Title: MT-ND2 – NADH-ubiquinone oxidoreductase chain 2, Equus caballus

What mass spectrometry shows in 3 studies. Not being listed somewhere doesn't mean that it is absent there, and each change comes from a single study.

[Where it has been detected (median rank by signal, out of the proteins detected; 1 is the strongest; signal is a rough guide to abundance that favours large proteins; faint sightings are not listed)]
left atrium | no. 1500 of 3100 (3 studies, 1100 to 2900)
left ventricle | no. 1700 of 3600 (2 studies, 980 to 2400)
right atrium | no. 2000 of 3900 (2 studies, 1100 to 3000)
right ventricle | no. 2800 of 4600 (1 study)